== Protein abundance in adult wild-type mouse testis (1 to 199 of 2796) ==

Whole testes were taken from 11-month-old wild-type male mice and digested for shotgun proteomics. These animals served as the fertile controls for a transgenic model of estrogen-induced male infertility.

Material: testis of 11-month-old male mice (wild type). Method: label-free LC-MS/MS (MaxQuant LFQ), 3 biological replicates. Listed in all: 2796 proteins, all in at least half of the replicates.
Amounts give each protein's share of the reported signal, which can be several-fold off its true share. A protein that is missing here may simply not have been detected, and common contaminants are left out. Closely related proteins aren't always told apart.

1. Ldhc — 2.9%
2. Hspa2 — 2.7%
3. Hsp90aa1 — 2%
4. Gstm2 — 2%
5. Actg1 — 1.8%
6. Tuba1b — 1.3%
7. Aldh1a1 — 1.1%
8. Hsp90b1 — 1.1%
9. Tubb4b — 1.1%
10. Pebp1 — 0.88%
11. Hspa5 — 0.87%
12. Pdia3 — 0.85%
13. Calr — 0.8%
14. Gstm1 — 0.8%
15. Eef1a1 — 0.69%
16. Serpina1c — 0.66%
17. Calm3/Calm2/Calm1/… — 0.64%
18. H2bc1 — 0.62%
19. Ywhaz — 0.6%
20. Ywhae — 0.59%
21. Cyp17a1 — 0.57%
22. Vcp — 0.54%
23. Hbb-b1 — 0.51%
24. Hspa4l — 0.51%
25. Ppia — 0.45%
26. Hnrnpa2b1 — 0.4%
27. Hsp90ab1 — 0.39%
28. Sod1 — 0.38%
29. Gstm5 — 0.38%
30. Tf — 0.38%
31. Serpina3k — 0.37%
32. Hspa8 — 0.36%
33. Cct5 — 0.35%
34. Ipo5 — 0.35%
35. Cltc — 0.35%
36. Akr1b1 — 0.34%
37. Hnrnpk — 0.34%
38. H4c1 — 0.33%
39. Aldh2 — 0.33%
40. Eno1 — 0.32%
41. H2ac20/Hist2h2aa1/H2ac21 — 0.31%
42. Pkm — 0.31%
43. Cfl1 — 0.31%
44. Hba — 0.3%
45. Eef2 — 0.3%
46. Atp5f1a — 0.3%
47. Atp5f1b — 0.3%
48. Me1 — 0.29%
49. Vim — 0.29%
50. Dync1h1 — 0.29%
51. Tuba3a — 0.28%
52. Nasp — 0.27%
53. Ldhb — 0.27%
54. Rps27a/Uba52/Ubb/… — 0.27%
55. Pgam2 — 0.27%
56. Dpep3 — 0.26%
57. Prdx1 — 0.26%
58. Hyou1 — 0.26%
59. Rsph1 — 0.25%
60. Gapdh — 0.25%
61. Cct6a — 0.25%
62. Tcp1 — 0.25%
63. Cct3 — 0.24%
64. Pdia6 — 0.24%
65. Ywhaq — 0.24%
66. Pgp — 0.24%
67. Cct8 — 0.23%
68. Akap4 — 0.23%
69. Fabp9 — 0.23%
70. Cct4 — 0.23%
71. Ephx1 — 0.22%
72. Ass1 — 0.22%
73. Cct2 — 0.22%
74. Eef1g — 0.22%
75. Aco2 — 0.22%
76. Tpp2 — 0.22%
77. Prdx6 — 0.22%
78. Mdh2 — 0.21%
79. Aldoa — 0.21%
80. Hspd1 — 0.21%
81. Hadha — 0.21%
82. Pabpc1 — 0.21%
83. Pgk2 — 0.2%
84. Tkfc — 0.2%
85. Ldha — 0.2%
86. Hspa4 — 0.19%
87. P4hb — 0.19%
88. Hmgcs2 — 0.19%
89. Cse1l — 0.19%
90. Bhmt — 0.19%
91. Idh1 — 0.19%
92. Ptges3 — 0.19%
93. H3c2 — 0.18%
94. Cand1 — 0.18%
95. Sucla2 — 0.18%
96. Uba1 — 0.18%
97. Uchl1 — 0.18%
98. Apoa1 — 0.18%
99. Nme2 — 0.18%
100. Clgn — 0.18%
101. Piwil1 — 0.17%
102. Tpi1 — 0.17%
103. Odf2 — 0.17%
104. Oxct2a — 0.17%
105. Tubb5 — 0.17%
106. Slc2a3 — 0.17%
107. Gpx4 — 0.16%
108. Cabs1 — 0.16%
109. Stip1 — 0.16%
110. Pdha2 — 0.16%
111. Akap12 — 0.16%
112. Gpi — 0.16%
113. Canx — 0.16%
114. Cct7 — 0.16%
115. Ttr — 0.16%
116. Fbp1 — 0.15%
117. Matr3 — 0.15%
118. Ddt — 0.15%
119. Pdilt — 0.15%
120. Ran/Rasl2-9 — 0.15%
121. Hspa9 — 0.15%
122. Vdac2 — 0.15%
123. Fkbp4 — 0.15%
124. Gdi2 — 0.15%
125. Acsbg1 — 0.14%
126. Dnpep — 0.14%
127. Prdx2 — 0.14%
128. Prdx4 — 0.14%
129. Anxa2 — 0.14%
130. Cap1 — 0.14%
131. Akap3 — 0.14%
132. Hnrnpl — 0.14%
133. Pdhb — 0.14%
134. Hnrnpa3 — 0.13%
135. Hnrnpf — 0.13%
136. Ppt1 — 0.13%
137. Dlat — 0.13%
138. Xpnpep1 — 0.13%
139. Asrgl1 — 0.13%
140. C3 — 0.13%
141. Fasn — 0.13%
142. Hnrnph1 — 0.13%
143. Isyna1 — 0.13%
144. Ncl — 0.13%
145. Diablo — 0.13%
146. Slc3a2 — 0.13%
147. Vcl — 0.13%
148. Ybx2 — 0.13%
149. Ppp1cc — 0.12%
150. Shcbp1l — 0.12%
151. Ddx4 — 0.12%
152. Slc25a5 — 0.12%
153. Rpn1 — 0.12%
154. Pgam1 — 0.12%
155. Gsta4 — 0.12%
156. Sdha — 0.12%
157. Glul — 0.12%
158. Eif5a — 0.12%
159. Ces1d — 0.11%
160. Myh11 — 0.11%
161. Gsta3 — 0.11%
162. Kpnb1 — 0.11%
163. Pgrmc1 — 0.11%
164. Trim28 — 0.11%
165. Ddx5 — 0.11%
166. Rplp2 — 0.11%
167. Pgk1 — 0.11%
168. Uqcrc2 — 0.11%
169. Sccpdh — 0.11%
170. Tkt — 0.11%
171. Psmd2 — 0.11%
172. Ace — 0.11%
173. H1-2 — 0.11%
174. Psip1 — 0.11%
175. Ptpa — 0.11%
176. Hint1 — 0.11%
177. Hnrnpm — 0.1%
178. Gmps — 0.1%
179. Fabp3 — 0.1%
180. Acaa2 — 0.1%
181. Rab11b — 0.1%
182. Hspe1 — 0.1%
183. Pcbp1 — 0.1%
184. Ap2b1 — 0.1%
185. Armt1 — 0.1%
186. Hadh — 0.1%
187. Acyp1 — 0.099%
188. Abat — 0.098%
189. St13 — 0.097%
190. Spata20 — 0.096%
191. Hsd3b1 — 0.096%
192. Rpsa — 0.096%
193. Hmox2 — 0.095%
194. Mpi — 0.095%
195. Txnrd3 — 0.095%
196. Ywhag — 0.094%
197. Pfn1 — 0.094%
198. Rack1 — 0.094%
199. Uqcrc1 — 0.094%

The germ-cell-specific lactate dehydrogenase C chain (Ldhc) and heat shock protein Hspa2, which support spermatocytes and spermatids, lead the list. The Leydig-cell steroidogenic enzyme Cyp17a1 also ranks high. Albumin, hemoglobin and other plasma proteins come from blood retained in the tissue.